**Mus musculus Protein mab-21-like 2 (Mab21l2)**

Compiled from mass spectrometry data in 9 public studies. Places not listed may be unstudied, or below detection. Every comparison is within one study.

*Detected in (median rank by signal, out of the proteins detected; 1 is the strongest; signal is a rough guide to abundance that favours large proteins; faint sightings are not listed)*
  neuroblastoma tumor: #1900 of 8200 (2 studies, 1400 to 2400)
  NSC-34 cells: #3400 of 6300 (1 study)
  embryo head: #4300 of 7400 (1 study)
  colon: #5700 of 8800 (3 studies, 3000 to 6500)

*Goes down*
  Lin-negative leukemia stem cells sorted from spleens of leukemic mice | Slc6a6 (TauT) knockout vs wild type | 1.9× (n=5)

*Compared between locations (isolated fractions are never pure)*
  Mus musculus | cranial vs spinal motor neurons, both untreated at 0 h | 2.4× higher (n=2)